Dusk versus dawn polar metabolites by HILIC in North Pacific Subtropical Gyre surface plankton

Every four hours over eight days, seawater from 15 m in the North Pacific Subtropical Gyre was filtered to collect the microbial community, and polar metabolites were measured by targeted HILIC mass spectrometry. This comparison sets 18:00 samples, taken at the end of the light period, against 06:00 samples taken at dawn.

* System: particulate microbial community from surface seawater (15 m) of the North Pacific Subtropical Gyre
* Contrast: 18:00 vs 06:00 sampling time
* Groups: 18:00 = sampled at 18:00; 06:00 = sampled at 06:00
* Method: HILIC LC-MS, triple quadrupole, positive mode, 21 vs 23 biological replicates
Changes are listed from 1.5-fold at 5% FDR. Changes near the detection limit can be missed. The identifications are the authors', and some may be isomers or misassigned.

Of 22 compounds compared, 1 was higher and none lower in “18:00” than in “06:00”.

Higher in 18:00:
Glucosylglycerol: 1.9x, 20/21 agree, q=0.005.

Glucosylglycerol, an osmolyte made by cyanobacteria such as Synechococcus, is higher at dusk than at dawn.